## psfA Putative glutathione S-transferase, Pseudomonas aeruginosa

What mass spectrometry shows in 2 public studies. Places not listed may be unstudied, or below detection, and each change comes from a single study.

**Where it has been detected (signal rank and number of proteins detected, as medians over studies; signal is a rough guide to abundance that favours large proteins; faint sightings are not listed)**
cultured cells: no. 1800 of 3600 (2 studies, 1700 to 2000)

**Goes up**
transition to carbon starvation (immediately after switch) vs 48 h nitrogen starvation [Pseudomonas aeruginosa UCBPP-PA14 cells in MOPS minimal medium]: 1.6x (n=4)
24 h carbon starvation (after nitrogen starvation) vs 48 h nitrogen starvation [Pseudomonas aeruginosa UCBPP-PA14 cells in MOPS minimal medium]: 1.9x (n=4)
nutrient-replete growth vs 48 h nitrogen starvation [Pseudomonas aeruginosa UCBPP-PA14 cells in MOPS minimal medium]: 3x (n=4)